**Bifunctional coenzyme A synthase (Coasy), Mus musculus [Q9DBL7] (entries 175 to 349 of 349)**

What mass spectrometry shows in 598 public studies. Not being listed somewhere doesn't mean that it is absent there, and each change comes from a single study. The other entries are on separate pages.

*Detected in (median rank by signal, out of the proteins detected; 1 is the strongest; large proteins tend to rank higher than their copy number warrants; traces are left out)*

• calvarial osteoblasts  rank 2400 of 4800 (1 study)
• spleen B cells  rank 2700 of 5900 (2 studies)
• hippocampal CA pyramidal cell layer  rank 2200 of 3800 (1 study)
• macrophages  rank 2600 of 5500 (2 studies, 2400 to 2800)
• NCU10K cells  rank 2100 of 3600 (1 study)
• small cell lung cancer cells  rank 2700 of 5700 (1 study)
• brain endothelial cells  rank 2500 of 4900 (4 studies, 1900 to 2700)
• CD4+ T cells  rank 3000 of 7100 (7 studies, 2200 to 3900)
• activated CD4+ T cells  rank 2400 of 4600 (2 studies, 2400 to 2500)
• Pfa1 cells  rank 2300 of 4100 (1 study)
• GT1-7 cells  rank 2200 of 3700 (1 study)
• skin fibroblasts  rank 2700 of 5400 (1 study)
• cortico-hippocampal neurons  rank 2300 of 3800 (1 study)
• activated splenocytes  rank 2600 of 5000 (1 study)
• left atrium  rank 2700 of 5300 (2 studies, 1900 to 3500)
• heart left ventricle  rank 2600 of 5000 (3 studies, 2500 to 2900)
• quadriceps muscle  rank 2500 of 4700 (2 studies, 2200 to 2800)
• skeletal muscle  rank 2300 of 3800 (7 studies, 1600 to 3600)
• thoracic aorta  rank 3300 of 7900 (1 study)
• embryonic fibroblasts  rank 3000 of 6400 (17 studies, middle half 2200 to 3700)
• C2C12 myotubes  rank 2300 of 3800 (3 studies, 2300 to 3000)
• pancreatic cancer organoids  rank 2700 of 5100 (1 study)
• glomerular endothelial cells  rank 2400 of 4000 (1 study)
• blood progenitor cells  rank 3500 of 8300 (1 study)
• spinal cord neural stem cells  rank 2800 of 5400 (1 study)
• cortical neurons (Mus musculus with West Nile virus)  rank 2700 of 4800 (1 study)
• naive CD8+ T cells  rank 2700 of 4700 (2 studies, 2600 to 2700)
• Th17 cells  rank 2200 of 3100 (1 study)
• preMegE bone marrow progenitors  rank 2500 of 4200 (1 study)
• dentate gyrus granule cell layer  rank 2400 of 3700 (1 study)
• colon (Mus musculus with Citrobacter rodentium)  rank 2700 of 4700 (1 study)
• lineage-negative bone marrow cells  rank 2500 of 4000 (1 study)
• Ba/F3 cells  rank 2900 of 5300 (2 studies, 2300 to 3500)
• γδT17 cells  rank 3100 of 6100 (1 study)
• preCFU-E bone marrow progenitors  rank 2600 of 4400 (1 study)
• fibroblasts  rank 3200 of 6400 (2 studies, 3000 to 3300)
• pelvis  rank 3100 of 6100 (1 study)
• gastrocnemius muscle  rank 2700 of 4700 (2 studies, 2700 to 2800)
• muscle-tendon junction  rank 2300 of 3400 (1 study)
• MIN6 cells  rank 3000 of 5600 (2 studies, 1700 to 4300)
• B16-F10 cells  rank 3500 of 7400 (1 study)
• bone marrow monocytes  rank 2600 of 4100 (1 study)
• bone marrow inflammatory monocytes  rank 3300 of 6700 (1 study)
• forearm bone  rank 3300 of 6400 (1 study)
• T-cell blasts  rank 2600 of 4100 (1 study)
• alveolar macrophages  rank 2600 of 4000 (1 study)
• induced regulatory T cells  rank 2500 of 3800 (1 study)
• NSC-34 cells  rank 3300 of 6300 (1 study)
• lung tumor  rank 3100 of 5500 (1 study)
• neural stem cells  rank 2600 of 4000 (3 studies, 2300 to 2800)
• cortical neurons  rank 3100 of 5500 (7 studies, 1400 to 3400)
• blood myeloid cells  rank 3200 of 6000 (1 study)
• marginal zone B cells  rank 2900 of 4900 (1 study)
• splenic marginal zone B cells  rank 2900 of 4900 (1 study)
• femur  rank 3300 of 6200 (1 study)
• somites  rank 3700 of 7500 (1 study)
• embryonic stem cells  rank 3200 of 5500 (14 studies, middle half 2800 to 3300)
• head  rank 3300 of 5800 (1 study)
• cortical astrocytes  rank 3600 of 6500 (1 study)
• bone marrow pro/pre-B cells  rank 2900 of 4200 (1 study)
• anterior presomitic mesoderm  rank 3800 of 7500 (1 study)
• hepatoma cells  rank 4100 of 8600 (1 study)
• posterior presomitic mesoderm  rank 3800 of 7400 (1 study)
• lung adenocarcinoma cells  rank 3300 of 5500 (1 study)
• mast cells  rank 3600 of 6600 (1 study)
• lymph node T cells  rank 3800 of 7000 (1 study)
• pluripotent stem cells  rank 3800 of 7000 (1 study)
• J774A.1 cells  rank 3500 of 5900 (1 study)
• calvaria  rank 3100 of 4600 (1 study)
• N9 microglia  rank 3600 of 6300 (1 study)
• forebrain excitatory neurons  rank 3200 of 4700 (1 study)
• E0771 cells  rank 3600 of 6000 (1 study)
• liver sinusoidal endothelial cells  rank 3800 of 6500 (1 study)
• peritoneal exudate cells  rank 3200 of 4700 (1 study)
• peritoneal mast cells  rank 3300 of 4700 (1 study)
• MEF cells  rank 3500 of 5100 (1 study)
• MutuDC cells  rank 3900 of 6400 (1 study)
• tenocytes  rank 3900 of 6200 (1 study)
• cardiac outflow tract  rank 3900 of 6200 (1 study)
• frontal cortex  rank 3700 of 5400 (2 studies, 2900 to 4400)
• CGR8 cells  rank 4100 of 6000 (1 study)
• MH22a cells  rank 4300 of 6300 (1 study)

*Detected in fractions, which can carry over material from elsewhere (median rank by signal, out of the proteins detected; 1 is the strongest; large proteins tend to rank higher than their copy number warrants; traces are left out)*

• liver, extracellular matrix  rank 280 of 2800 (1 study)
• kidney, mitochondria  rank 240 of 1600 (1 study)
• liver, cytoplasm  rank 580 of 6600 (1 study)
• kidney tubular epithelial cells, mitochondria  rank 320 of 1400 (1 study)
• brown adipose tissue, mitochondria  rank 310 of 1200 (5 studies, 230 to 690)
• brain endothelial cells, extracellular vesicles  rank 690 of 4900 (1 study)
• liver, membranes  rank 630 of 3500 (1 study)
• liver, nuclear extract  rank 900 of 6500 (1 study)
• kidney, nuclear extract  rank 1100 of 7200 (1 study)
• liver, mitochondria  rank 600 of 2300 (4 studies, 410 to 780)
• brain, synaptic vesicles  rank 740 of 3100 (1 study)
• heart, mitochondria  rank 740 of 3000 (1 study)
• brown adipocytes, mitochondria  rank 790 of 3200 (1 study)
• liver, post-nuclear supernatant  rank 880 of 3800 (1 study)
• mesothelial cells, cytosol  rank 930 of 4200 (1 study)
• C2C12 cells, cytoplasm  rank 1500 of 6900 (1 study)
• bone marrow, cytoplasm  rank 1500 of 7300 (1 study)
• heart left ventricle, soluble fraction  rank 1100 of 3800 (1 study)
• hippocampus, cytosol  rank 1700 of 7800 (1 study)
• bone marrow, membranes  rank 1800 of 8500 (1 study)
• mesothelial cells, membranes  rank 1700 of 6000 (1 study)
• hippocampus, synaptosomes  rank 1900 of 6400 (2 studies, 1400 to 2300)
• cerebral cortex, cytosol  rank 2100 of 8200 (1 study)
• cerebral cortex, synaptoneurosomes  rank 2200 of 8600 (1 study)
• cerebral cortex, synaptosomes  rank 2200 of 8100 (1 study)

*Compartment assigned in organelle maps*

• cytoplasm  liver

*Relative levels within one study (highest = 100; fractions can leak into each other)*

• kidney 100, liver 75, brain 23
• kidney 100, thymus 7, spleen 3
• 4-cell embryo 100, late 2-cell embryo 98, 8-cell embryo 97, morula 88, down to blastocyst 48
• kidney 100, liver 83, brain 22
• kidney 100, liver 55, gonadal adipose tissue 37, subcutaneous white adipose tissue 31, down to skeletal muscle 5
• fractions of neural stem cells: cytosol 100, whole 58, nucleus 12
• fractions of 4T1 cells: large extracellular vesicles 100, motile vesicles 80, blebbisomes 76, 2800 g pellet 54, down to small extracellular vesicles 40

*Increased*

• quizartinib (24 h) vs untreated [mouse Ba/F3 cells expressing FLT3-ITD with the insertion in the juxtamembrane domain]: 1.5x (n=4)
• Lonp1 siRNA knockdown (48 h) vs non-targeting siRNA [immortalized mouse embryonic fibroblasts]: quantified only in LONP1 KD (n=3)
• Clpp knockout plus Lonp1 knockdown vs control [immortalized mouse embryonic fibroblasts]: quantified only in CLPP KO + LONP1 KD (n=3)
• Lonp1 siRNA knockdown vs non-targeting siRNA, both in Clpp knockout cells [immortalized mouse embryonic fibroblasts]: quantified only in CLPP KO + LONP1 KD (n=3)
• Ssbp1 knockout vs control [ultrapure mitochondria isolated from hearts of 17-week-old mice]: 1.4x (n=5)
• Polrmt knockout vs control [Percoll-purified mitochondria from hearts of mice]: quantified only in Polrmt KO (n=9)
• day 4 neutrophils vs day 0 progenitors, control cells [neutrophils differentiated from mouse Hoxb8 cells for 4 days vs mouse Hoxb8 cell-derived progenitors, before differentiation]: 1.9x (n=3)
• 4 weeks vs 1 week of age [kidney of C57BL/6J mice]: 2.4x (n=10)
• NPLC0393 vs no NPLC0393, both with CCl4 [liver of male C57BL/6 mice]: 1.6x (n=3)
• IMT vs vehicle, both on a chow diet [ultrapure mitochondria isolated from liver of adult male C57BL/6N mice on a chow diet]: 1.5x (n=3)
• IMT vs vehicle, both on a high-fat diet [ultrapure mitochondria isolated from liver of adult male C57BL/6N mice on a high-fat diet]: 1.8x (n=3)
• 4 weeks vs 1 week of age [liver of C57BL/6J mice]: 1.8x (n=10)
• lanifibranor (30 mg/kg, 21 days) vs vehicle [liver of female Lal-/- (lysosomal acid lipase-deficient) mice]: 2.2x (n=4)
• tirapazamine-resistant subline (kept in 5 µM tirapazamine) vs parental line [mouse MH22a hepatoma cells]: 1.6x (n=3)
• beta-cell Vps41 knockout vs floxed control [pancreatic islets of female mice]: 1.6x (n=3)
• 24 h 2D culture of primary hepatocytes vs whole liver [primary hepatocytes isolated from liver of adult male C57BL/6NTac mice and 2D-cultured vs liver of adult male C57BL/6NTac mice]: 1.8x (n=8)
• cold (5 °C) vs thermoneutral (30 °C), 3 weeks [subcutaneous white adipose tissue of male C57BL/6J mice]: 3.8x (n=5)
• 5% protein vs 20% protein diet, both high-carbohydrate, wild type [white adipose tissue of mice]: 2.4x (n=4)

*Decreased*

• LPS + IL-4 stimulation vs naive [primary B cells from mouse lymph nodes, activated in culture]: 1.6x (n=3)
• blastocyst vs full-grown oocyte [blastocysts from C57BL/6J female x PWK/PhJ male mice, cultured in vitro from 8-cell embryos vs full-grown oocytes of C57BL/6J female mice]: 3.3x (n=2)
• cold (6 °C) for 24 h vs thermoneutrality (30 °C) [crude mitochondrial fraction from brown adipose tissue of adult mice]: 2.2x (n=3)
• cold (6 °C) for 3 days vs thermoneutrality (30 °C) [crude mitochondrial fraction from brown adipose tissue of adult mice]: 1.7x (n=3)
• wild-type C. rodentium-attached cells (6 dpi) vs uninfected [EpCAM+ colonic epithelial cells sorted from distal colon of C57BL/6 mice]: 2.1x (n=3)
• CRM12 C. rodentium-attached cells (6 dpi) vs uninfected [EpCAM+ colonic epithelial cells sorted from distal colon of C57BL/6 mice]: 1.9x (n=3)
• 24 h of epiblast-like cell induction vs untreated [mouse embryonic stem cells (E14TG2a) differentiated towards epiblast-like cells]: 1.5x (n=4)
• 48 h of epiblast-like cell induction vs untreated [mouse embryonic stem cells (E14TG2a) differentiated towards epiblast-like cells]: 2.2x (n=4)
• serum/LIF steady state vs 2iL ground state [mouse E14Tg2a embryonic stem cells]: 2x (n=3)
• 2iL to serum/LIF for 1 day vs 2iL [mouse E14Tg2a embryonic stem cells]: 1.6x (n=3)
• 2iL to serum/LIF for 3 days vs 2iL [mouse E14Tg2a embryonic stem cells]: 1.8x (n=3)
• 8 weeks high-fat diet vs 8 weeks regular chow [epididymal visceral white adipose tissue of mice]: 1.7x (n=5)
• 4 weeks high-fat diet then 4 weeks chow vs 8 weeks regular chow [epididymal visceral white adipose tissue of mice]: 2.9x (n=5)
• 48 h vs 0 h [mouse embryonic stem cell-derived gastruloids]: 1.8x (n=3)
• LPS (6 h) vs untreated [immortalized mouse macrophages (wild type)]: 1.7x (n=3)
• wild-type Citrobacter rodentium infection vs uninfected [intestinal epithelial cells isolated from the colon of mice]: 1.4x (n=2)
• unilateral ureteral obstruction vs sham operation [kidney of adult mice]: 8.8x (n=5)
• DEN-induced tumor vs saline-treated liver [mitochondria isolated from liver of adult C3H/HeJ mice]: 1.7x (n=8)
• DEN-induced tumor vs nontumor tissue of DEN-treated mice [mitochondria isolated from liver of adult C3H/HeJ mice]: 2x (n=9)
• SEKI melanoma xenograft cachexia vs tumour-free controls, females [liver of BALB/c nude mice]: 1.4x (n=2)
• Coasy ASO vs control ASO, both on CDAHFD [liver of mice]: 11x (n=6)
• CCl4 vs olive oil control [liver of male C57BL/6 mice]: 1.6x (n=3)
• NRF1 knockout vs control [liver of adult C57BL/6 mice]: 2.6x (n=12)
• zygotene vs leptotene spermatocytes [sorted male germ cells from mouse testis]: 1.6x (n=3)

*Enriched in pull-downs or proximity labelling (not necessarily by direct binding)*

• biotin added vs no biotin, after yeast cell uptake [streptavidin pull-downs from mouse MuTuDC dendritic cells expressing TurboID-IRAP]: quantified only in with biotin (n=4)
• APEX2 labeling vs APEX2-negative control [streptavidin pull-downs from striatum of adult mice with APEX2 expressed in dopaminergic neurons]: quantified only in Str APEX2 (n=4)

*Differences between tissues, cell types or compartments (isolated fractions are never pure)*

• MoVes vs small EVs [extracellular vesicles from mouse 4T1 breast cancer cells]: 2.3x higher (n=3)
• brain capillary fraction vs whole brain lysate [Mus musculus]: 2.5x lower (n=4)
• cTECs vs mTECs [Mus musculus]: 1.4x higher (n=3)
• dorsal spinal cord vs dorsal root ganglia [Mus musculus]: 1.8x higher (n=6)
• RFP-positive vs reporter-negative cells [FACS-sorted cells from mouse embryonic stem cell-derived gastruloids]: 1.7x higher (n=3)
• kidney vs brain [Mus musculus]: 4.4x higher (n=2)
• left atrium vs left ventricle [heart tissue of mice]: 1.9x lower (n=3)
• liver vs brain [Mus musculus]: 3.3x higher (n=2)
• liver vs brain [Mus musculus]: 3.7x higher (n=2)
• lung vs liver, ZT7 [Mus musculus nuclear extract]: 7.2x lower (n=3)
• lung vs liver, ZT10 [Mus musculus nuclear extract]: 11x lower (n=3)
• nucleus vs whole cell input [mouse neural stem cells]: 4.8x lower (n=4)
• nucleus vs cytosol [mouse neural stem cells]: 8.7x lower (n=4)

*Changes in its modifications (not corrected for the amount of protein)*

• S177 phosphorylation (Q9DBL7): chronic insulin vs untreated, both insulin-stimulated [mouse 3T3-L1 adipocytes differentiated in culture]: 1.7x lower (n=4)
• S177 phosphorylation (Q9DBL7): TNF vs untreated, both unstimulated [mouse 3T3-L1 adipocytes differentiated in culture]: 2.5x lower (n=4)